== Aldedh domain-containing protein (ALDH2B8), Glycine max ==

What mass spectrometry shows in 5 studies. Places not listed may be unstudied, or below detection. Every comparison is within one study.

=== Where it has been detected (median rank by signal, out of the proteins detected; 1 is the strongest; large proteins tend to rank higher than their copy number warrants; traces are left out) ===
- root	#140 of 5500 (1 study)
- radicle	#150 of 3100 (1 study)
- alternative protein food	#920 of 4300 (1 study)
- seed	#2100 of 3500 (1 study)
- leaf	#4500 of 7200 (1 study)

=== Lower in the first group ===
- roots including hypocotyl of 4-day-old soybean seedlings, flooding-tolerant mutant line; flooding (2 days) vs non-flooded, in mutant line: 1.7× (n=3)